Dmel\CG15533, Sphingomyelin phosphodiesterase in Drosophila melanogaster [Q9VA78]

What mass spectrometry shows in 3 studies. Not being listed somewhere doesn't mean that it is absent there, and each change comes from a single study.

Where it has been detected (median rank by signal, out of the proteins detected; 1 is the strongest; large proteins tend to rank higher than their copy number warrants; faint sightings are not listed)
larva [no. 1100 of 5100 (2 studies, 930 to 1300)]

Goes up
heterozygous atg2 mutation vs mtDNA mutator alone [whole third instar Drosophila melanogaster larvae]: 3.3x (n=4)
heterozygous dilp1 mutation vs mtDNA mutator alone [whole third instar Drosophila melanogaster larvae]: 5.2x (n=4)
heterozygous tim14 mutation vs mtDNA mutator alone [whole third instar Drosophila melanogaster larvae]: 6.8x (n=4)

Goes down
P. entomophila infection (6 h) vs uninfected [dissected guts of adult male Drosophila melanogaster]: 2.6x (n=5)
P. entomophila infection (16 h) vs uninfected [dissected guts of adult male Drosophila melanogaster]: 3.8x (n=5)
P. entomophila infection (16 h) vs uninfected [dissected guts of adult female Drosophila melanogaster]: 5.4x (n=5)
POLγ exonuclease-deficient mtDNA mutator vs tamas wild-type control [whole third instar Drosophila melanogaster larvae]: 3.8x (n=4)
Lsp2 knockdown vs control [Drosophila melanogaster prepupae]: 1.6x (n=6)